Title: Saccharomyces cerevisiae Securin (PDS1)

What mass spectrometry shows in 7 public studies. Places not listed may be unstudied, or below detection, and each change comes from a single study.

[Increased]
cdc20 meiotic null vs wild type, both at 10 h in sporulation medium [diploid SK1 budding yeast cells]: 8.2-fold (n=2)
nocodazole mitotic arrest (90 min) vs early S-phase (30 min) after release from G1 [W303 Saccharomyces cerevisiae cells synchronized in G1 with alpha factor and released]: 1.7-fold (n=3)

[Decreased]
2 h glycerol at 37°C vs glucose, wild type [Saccharomyces cerevisiae BY4741 cells]: 1.7-fold (n=4)

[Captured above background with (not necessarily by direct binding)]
Tpk1-TurboID pull-down vs wild type without TurboID [streptavidin pull-downs from Saccharomyces cerevisiae cells]: 6.2-fold (n=2)
Tpk2-TurboID pull-down vs wild type without TurboID [streptavidin pull-downs from Saccharomyces cerevisiae cells]: 5.8-fold (n=2)

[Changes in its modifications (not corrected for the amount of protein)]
S121 phosphorylation (P40316): nitrogen starvation vs exponential growth, wild type [Saccharomyces cerevisiae wild-type cells grown in synthetic dextrose complete medium]: 2.4-fold lower (n=6)
S132 phosphorylation (P40316): nitrogen starvation vs exponential growth, wild type [Saccharomyces cerevisiae wild-type cells grown in synthetic dextrose complete medium]: 2.3-fold lower (n=6)
S132 phosphorylation (P40316): starvation vs exponential growth [Saccharomyces cerevisiae BY4741 cells]: quantified only in Exponential (n=2)
S135 phosphorylation (P40316): nitrogen starvation vs exponential growth, wild type [Saccharomyces cerevisiae wild-type cells grown in synthetic dextrose complete medium]: 4.3-fold lower (n=6)
S158 phosphorylation (P40316): nitrogen starvation vs exponential growth, wild type [Saccharomyces cerevisiae wild-type cells grown in synthetic dextrose complete medium]: 2.6-fold lower (n=6)
S170 phosphorylation (P40316): heat shock vs exponential growth, both untreated [Saccharomyces cerevisiae cells grown in SD medium]: 4.7-fold lower (n=3)
S170 phosphorylation (P40316): nitrogen starvation vs exponential growth, wild type [Saccharomyces cerevisiae wild-type cells grown in synthetic dextrose complete medium]: 2.3-fold lower (n=6)
S170 phosphorylation (P40316): starvation vs exponential growth [Saccharomyces cerevisiae BY4741 cells]: quantified only in Exponential (n=2)
S185 and/or S186 phosphorylation (P40316): starvation vs exponential growth [Saccharomyces cerevisiae BY4741 cells]: quantified only in Exponential (n=2)
S251 phosphorylation (P40316): nocodazole mitotic arrest (90 min) vs early S-phase (30 min) after release from G1 [W303 Saccharomyces cerevisiae cells synchronized in G1 with alpha factor and released]: 4.6-fold higher (n=3)
S277 phosphorylation (P40316): nocodazole mitotic arrest (90 min) vs early S-phase (30 min) after release from G1 [W303 Saccharomyces cerevisiae cells synchronized in G1 with alpha factor and released]: 1.5-fold higher (n=3)
S292 phosphorylation (P40316): nocodazole mitotic arrest (90 min) vs early S-phase (30 min) after release from G1 [W303 Saccharomyces cerevisiae cells synchronized in G1 with alpha factor and released]: 1.5-fold higher (n=3)
S292 phosphorylation (P40316): nitrogen starvation vs exponential growth, wild type [Saccharomyces cerevisiae wild-type cells grown in synthetic dextrose complete medium]: 2.7-fold lower (n=6)
S98 phosphorylation (P40316): nitrogen starvation vs exponential growth, wild type [Saccharomyces cerevisiae wild-type cells grown in synthetic dextrose complete medium]: 2.4-fold lower (n=6)
T119 phosphorylation (P40316): nitrogen starvation vs exponential growth, wild type [Saccharomyces cerevisiae wild-type cells grown in synthetic dextrose complete medium]: 2.6-fold lower (n=6)